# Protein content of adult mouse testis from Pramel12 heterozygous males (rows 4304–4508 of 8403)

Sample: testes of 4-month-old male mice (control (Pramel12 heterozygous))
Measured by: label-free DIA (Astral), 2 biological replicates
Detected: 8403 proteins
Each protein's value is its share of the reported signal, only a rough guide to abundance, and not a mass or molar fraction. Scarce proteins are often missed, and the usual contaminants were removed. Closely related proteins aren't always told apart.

Protein argonaute-2 (Ago2): 32 ppm; Tectonin beta-propeller repeat-containing protein 1 (Tecpr1): 32 ppm; SUN domain-containing protein 1 (Sun1): 32 ppm; Carboxypeptidase A5 (Cpa5): 32 ppm; Patatin-like phospholipase domain-containing protein 6 (Pnpla6): 32 ppm; Integrator complex subunit 8 (Ints8): 32 ppm; Bystin (Bysl): 32 ppm; Ribonuclease H2 subunit A (Rnaseh2a): 32 ppm; Bridge-like lipid transfer protein family member 2 (Bltp2): 32 ppm; Lysosomal thioesterase PPT2 (Ppt2): 32 ppm; Zinc finger CCCH domain-containing protein 18 (Zc3h18): 32 ppm; Threonine aspartase 1 (Tasp1): 32 ppm; ER membrane protein complex subunit 4 (Emc4): 32 ppm; WD repeat domain phosphoinositide-interacting protein 1 (Wipi1): 32 ppm; Phosphatidylinositol-3-phosphate phosphatase MTMR1 (Mtmr1): 32 ppm; IQ motif and ubiquitin-like domain-containing protein (Iqub): 32 ppm; Trafficking protein particle complex subunit 10 (Trappc10): 32 ppm; Multivesicular body subunit 12A (Mvb12a): 32 ppm; tRNA-queuosine alpha-mannosyltransferase (Gtdc1): 32 ppm; Receptor expression-enhancing protein 1 (Reep1): 32 ppm; Transmembrane protein 177 (Tmem177): 32 ppm; Microsomal triglyceride transfer protein large subunit (Mttp): 31 ppm; Ras-related protein Rab-8A (Rab8a): 31 ppm; N-alpha-acetyltransferase 40 (Naa40): 31 ppm; Phostensin (Ppp1r18): 31 ppm; F-box only protein 6 (Fbxo6): 31 ppm; Latexin (Lxn): 31 ppm.
CDK5 regulatory subunit-associated protein 2 (Cdk5rap2): 31 ppm; Nucleoporin Nup43 (Nup43): 31 ppm; Biogenesis of lysosome-related organelles complex 1 subunit 2 (Bloc1s2): 31 ppm; Lon protease homolog 2, peroxisomal (Lonp2): 31 ppm; GTP-binding protein 2 (Gtpbp2): 31 ppm; Leucine-rich repeat-containing protein 1 (Lrrc1): 31 ppm; Integral membrane protein 2B (Itm2b): 31 ppm; Coiled-coil domain-containing protein 6 (Ccdc6): 31 ppm; Rab-3A-interacting protein (Rab3ip): 31 ppm; Centrosomal protein of 112 kDa (Cep112): 31 ppm; E3 ubiquitin-protein ligase AMFR (Amfr): 31 ppm; BOS complex subunit TMEM147 (Tmem147): 31 ppm; Sterol 26-hydroxylase, mitochondrial (Cyp27a1): 31 ppm; Inactive C-alpha-formylglycine-generating enzyme 2 (Sumf2): 31 ppm; Nuclear pore complex protein Nup107 (Nup107): 31 ppm; Epsin-2 (Epn2): 31 ppm; Non-lysosomal glucosylceramidase (Gba2): 31 ppm; DISP complex protein LRCH3 (Lrch3): 31 ppm; Ribosomal oxygenase 2 (Riox2): 31 ppm; Tyrosine-protein kinase Yes (Yes1): 31 ppm; Sister chromatid cohesion protein PDS5 homolog A (Pds5a): 31 ppm; Activating signal cointegrator 1 complex subunit 1 (Ascc1): 31 ppm; Transforming growth factor beta-1-induced transcript 1 protein (Tgfb1i1): 31 ppm; E3 ubiquitin-protein transferase MAEA (Maea): 31 ppm; Biogenesis of lysosome-related organelles complex 1 subunit 4 (Bloc1s4): 31 ppm; Sideroflexin-2 (Sfxn2): 31 ppm; Ubiquitin carboxyl-terminal hydrolase 12 (Usp12): 31 ppm.
Lariat debranching enzyme (Dbr1): 31 ppm; NADH-cytochrome b5 reductase 2 (Cyb5r2): 31 ppm; SURP and G-patch domain-containing protein 1 (Sugp1): 31 ppm; Host cell factor 2 (Hcfc2): 31 ppm; Glutathione hydrolase 5 proenzyme (Ggt5): 31 ppm; Exportin-6 (Xpo6): 31 ppm; Homologous-pairing protein 2 homolog (Psmc3ip): 31 ppm; DNA-directed RNA polymerase III subunit RPC6 (Polr3f): 31 ppm; Alpha-(1,6)-fucosyltransferase (Fut8): 31 ppm; Serine/threonine-protein kinase ULK2 (Ulk2): 31 ppm; Guanine nucleotide exchange factor for Rab-3A (Rab3il1): 31 ppm; Aldehyde dehydrogenase family 3 member B1 (Aldh3b1): 31 ppm; F-box only protein 30 (Fbxo30): 31 ppm; Protein C10 (Grcc10): 31 ppm; Protein tyrosine phosphatase type IVA 1 (Ptp4a1): 31 ppm; GRIP and coiled-coil domain-containing protein 2 (Gcc2): 31 ppm; Protein phosphatase EYA3 (Eya3): 31 ppm; TBC1 domain family member 13 (Tbc1d13): 31 ppm; Transmembrane emp24 domain-containing protein 5 (Tmed5): 31 ppm; TOX high mobility group box family member 4 (Tox4): 31 ppm; 1-phosphatidylinositol 4,5-bisphosphate phosphodiesterase beta-3 (Plcb3): 31 ppm; Coiled-coil domain-containing protein 158 (Ccdc158): 31 ppm; Activity-dependent neuroprotector homeobox protein (Adnp): 31 ppm; Translocator protein (Tspo): 31 ppm; Disintegrin and metalloproteinase domain-containing protein 1a (Adam1a): 31 ppm; Dipeptidyl peptidase 8 (Dpp8): 31 ppm; GTP-binding protein 4 (Gtpbp4): 31 ppm.
Armadillo repeat-containing protein 6 (Armc6): 31 ppm; Histone lysine acetyltransferase CREBBP (Crebbp): 31 ppm; N-acetyltransferase 8 (Nat8): 31 ppm; 1-acyl-sn-glycerol-3-phosphate acyltransferase epsilon (Agpat5): 31 ppm; Sperm microtubule associated protein 2 (Spmap2): 31 ppm; E3 ubiquitin-protein ligase UBR3 (Ubr3): 31 ppm; WD repeat-containing protein 70 (Wdr70): 31 ppm; Phospholipase A and acyltransferase 5 (Plaat5): 31 ppm; PRKR-interacting protein 1 (Prkrip1): 31 ppm; Threonine--tRNA ligase 2, cytoplasmic (Tars3): 31 ppm; Cytosolic Fe-S cluster assembly factor NUBP1 (Nubp1): 31 ppm; Peroxisomal ATPase PEX6 (Pex6): 31 ppm; Receptor-type tyrosine-protein phosphatase F (Ptprf): 31 ppm; Peptidyl-prolyl cis-trans isomerase E (Ppie): 31 ppm; Protein FRG1 (Frg1): 31 ppm; Protein N-terminal glutamine amidohydrolase (Ntaq1): 31 ppm; Chloride channel CLIC-like protein 1 (Clcc1): 31 ppm; Glutamate-rich WD repeat-containing protein 1 (Grwd1): 30 ppm; Phosphatidylinositol 3,4,5-trisphosphate 5-phosphatase 2 (Inppl1): 30 ppm; Gamma-interferon-inducible lysosomal thiol reductase (Ifi30): 30 ppm; BAG family molecular chaperone regulator 3 (Bag3): 30 ppm; Engulfment and cell motility protein 1 (Elmo1): 30 ppm; Protein NATD1 (Natd1): 30 ppm; C-terminal-binding protein 2 (Ctbp2): 30 ppm; Synemin (Synm): 30 ppm; E3 ubiquitin-protein ligase RAD18 (Rad18): 30 ppm; DENN domain-containing protein 4C (Dennd4c): 30 ppm.
Ciliary-associated calcium-binding coiled-coil protein 1 (Cabcoco1): 30 ppm; Complement component C9 (C9): 30 ppm; Transcription intermediary factor 1-alpha (Trim24): 30 ppm; Small integral membrane protein 12 (Smim12): 30 ppm; Probable E3 ubiquitin-protein ligase IRF2BPL (Irf2bpl): 30 ppm; Rho GDP-dissociation inhibitor 2 (Arhgdib): 30 ppm; Ferroptosis suppressor protein 1 (Aifm2): 30 ppm; DNA-directed RNA polymerase II subunit GRINL1A (Polr2m): 30 ppm; H/ACA ribonucleoprotein complex subunit 2 (Nhp2): 30 ppm; Serine/threonine-protein kinase Nek4 (Nek4): 30 ppm; SWI/SNF-related matrix-associated actin-dependent regulator of chromatin subfamily A member 4 (Smarca4): 30 ppm; Dedicator of cytokinesis protein 6 (Dock6): 30 ppm; Uncharacterized protein C9orf40 homolog (CI040_MOUSE): 30 ppm; Rac GTPase-activating protein 1 (Racgap1): 30 ppm; WD repeat-containing protein 44 (Wdr44): 30 ppm; Large ribosomal subunit protein uL29m (Mrpl47): 30 ppm; Growth factor receptor-bound protein 2 (Grb2): 30 ppm; U3 small nucleolar RNA-interacting protein 2 (Rrp9): 30 ppm; Cysteine sulfinic acid decarboxylase (Csad): 30 ppm; Adenosine 3'-phospho 5'-phosphosulfate transporter 1 (Slc35b2): 30 ppm; Amyloid-beta A4 precursor protein-binding family A member 1 (Apba1): 30 ppm; Synaptopodin (Synpo): 30 ppm; Small ribosomal subunit protein mS27 (Mrps27): 30 ppm; E3 ubiquitin-protein ligase CBL-B (Cblb): 30 ppm; WD repeat-containing protein 43 (Wdr43): 30 ppm; MORN repeat-containing protein 2 (Morn2): 30 ppm; H-2 class I histocompatibility antigen, D-B alpha chain (H2-D1): 30 ppm.
Perilipin-1 (Plin1): 30 ppm; Cancer/testis antigen 55 (Ct55): 30 ppm; HMG box transcription factor BBX (Bbx): 30 ppm; Protein GPR108 (Gpr108): 30 ppm; m-AAA protease-interacting protein 1, mitochondrial (Maip1): 30 ppm; Serine dehydratase-like (Sdsl): 30 ppm; Triple functional domain protein (Trio): 30 ppm; Ras-related protein Rab-12 (Rab12): 30 ppm; Gephyrin (Gphn): 30 ppm; Mediator of RNA polymerase II transcription subunit 30 (Med30): 30 ppm; Glycolipid transfer protein (Gltp): 30 ppm; GMP reductase 2 (Gmpr2): 30 ppm; Ral GTPase-activating protein subunit alpha-1 (Ralgapa1): 30 ppm; E3 ubiquitin-protein ligase makorin-1 (Mkrn1): 30 ppm; Leukocyte surface antigen CD47 (Cd47): 30 ppm; Transmembrane protein 41A (Tmem41a): 30 ppm; Inner nuclear membrane protein Man1 (Lemd3): 30 ppm; Sorting nexin-18 (Snx18): 30 ppm; Ras-related protein Rab-28 (Rab28): 30 ppm; Transcriptional repressor p66-beta (Gatad2b): 30 ppm; Putative divalent cation/proton antiporter TMEM165 (Tmem165): 30 ppm; Alpha- and gamma-adaptin-binding protein p34 (Aagab): 30 ppm; Solute carrier family 35 member B1 (Slc35b1): 30 ppm; Nucleoporin NUP35 (Nup35): 30 ppm; N-acetylated-alpha-linked acidic dipeptidase 2 (Naalad2): 30 ppm; Ankyrin repeat and SAM domain-containing protein 1A (Anks1a): 30 ppm; ADP-ribosylation factor-binding protein GGA3 (Gga3): 30 ppm.
CD9 antigen (Cd9): 30 ppm; Rap1 GTPase-GDP dissociation stimulator 1 (Rap1gds1): 30 ppm; Protein Shroom3 (Shroom3): 30 ppm; Double-strand-break repair protein rad21 homolog (Rad21): 30 ppm; GTPase KRas (Kras): 30 ppm; Carnosine N-methyltransferase (Carnmt1): 30 ppm; Protein ILRUN (Ilrun): 30 ppm; Complement factor I (Cfi): 30 ppm; Trafficking protein particle complex subunit 9 (Trappc9): 30 ppm; Paraneoplastic antigen Ma1 homolog (Pnma1): 30 ppm; Folliculin-interacting protein 1 (Fnip1): 30 ppm; [F-actin]-monooxygenase MICAL2 (Mical2): 30 ppm; SH2B adapter protein 1 (Sh2b1): 30 ppm; Zinc fingers and homeoboxes protein 3 (Zhx3): 30 ppm; Serine/threonine-protein kinase 38 (Stk38): 30 ppm; Ankyrin repeat domain-containing protein 17 (Ankrd17): 30 ppm; H/ACA ribonucleoprotein complex subunit 3 (Nop10): 30 ppm; Na(+)/H(+) exchange regulatory cofactor NHE-RF3 (Pdzk1): 30 ppm; Mediator of RNA polymerase II transcription subunit 29 (Med29): 30 ppm; Four and a half LIM domains protein 2 (Fhl2): 30 ppm; Adrenocortical dysplasia protein (Acd): 30 ppm; Elongator complex protein 2 (Elp2): 30 ppm; Rho-associated protein kinase 2 (Rock2): 30 ppm; Large ribosomal subunit protein uL10m (Mrpl10): 30 ppm; Choline kinase alpha (Chka): 30 ppm; TBC1 domain family member 4 (Tbc1d4): 30 ppm; G patch domain-containing protein 11 (Gpatch11): 30 ppm.
RNA-binding protein 12B-B (Rbm12b2): 29 ppm; Protein GOLM2 (Golm2): 29 ppm; FLYWCH-type zinc finger-containing protein 1 (Flywch1): 29 ppm; Mitochondrial sheath formation-associated protein (Misfa): 29 ppm; THO complex subunit 5 homolog (Thoc5): 29 ppm; GATOR2 complex protein WDR24 (Wdr24): 29 ppm; Protein CIMAP1C (CIMAP1C): 29 ppm; von Hippel-Lindau disease tumor suppressor (Vhl): 29 ppm; TBC domain-containing protein kinase-like protein (Tbck): 29 ppm; RWD domain-containing protein 1 (Rwdd1): 29 ppm; Regulatory-associated protein of mTOR (Rptor): 29 ppm; Mitochondrial fission process protein 1 (Mtfp1): 29 ppm; Heme oxygenase 1 (Hmox1): 29 ppm; Rootletin (Crocc): 29 ppm; Peroxisomal N(1)-acetyl-spermine/spermidine oxidase (Paox): 29 ppm; Autophagy-related protein 2 homolog B (Atg2b): 29 ppm.